**Serine beta-lactamase-like protein LACTB, mitochondrial (LACTB) in Bos taurus**

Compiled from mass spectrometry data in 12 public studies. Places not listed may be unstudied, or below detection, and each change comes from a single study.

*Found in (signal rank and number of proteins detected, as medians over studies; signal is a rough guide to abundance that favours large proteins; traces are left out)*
  kidney: no. 830 of 5200 (1 study)
  granulosa cells: no. 930 of 4100 (1 study)
  testis: no. 1200 of 4400 (1 study)
  sperm: no. 960 of 1700 (3 studies, 880 to 960)
  cumulus cells: no. 1100 of 2100 (1 study)
  arcuate nucleus: no. 2200 of 4300 (1 study)
  anterior pituitary: no. 2300 of 3800 (1 study)
  myoblasts: no. 2900 of 4800 (1 study)

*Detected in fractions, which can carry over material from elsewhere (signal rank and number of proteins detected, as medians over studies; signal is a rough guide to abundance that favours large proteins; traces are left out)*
  heart, mitochondria: no. 740 of 3500 (1 study)

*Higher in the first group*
  corpus luteum of German Fleckvieh dairy cows | pregnancy month >7 vs month 1-2 | 2.2-fold (n=8)